Title: Compounds identified in a commercial chocolate milk by untargeted LC-MS/MS

A ready-to-drink chocolate-flavoured cow's milk was analysed by untargeted liquid chromatography–tandem mass spectrometry in a survey of foods. Compounds were named by spectral library matching, which assigns names to only a minority of detected features.

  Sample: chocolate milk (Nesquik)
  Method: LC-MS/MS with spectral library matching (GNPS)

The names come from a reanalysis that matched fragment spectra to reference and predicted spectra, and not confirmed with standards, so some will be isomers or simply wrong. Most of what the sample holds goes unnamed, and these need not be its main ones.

  Glycerophosphocholine
  Lumichrome
  Phenylalanine
  Riboflavin
  Theobromine
  Tryptophan

The list combines dairy and cocoa signatures: theobromine is the main methylxanthine of cocoa, while riboflavin and glycerophosphocholine are characteristic of milk. Lumichrome is a light-induced breakdown product of riboflavin, a known degradation product in milk exposed to light.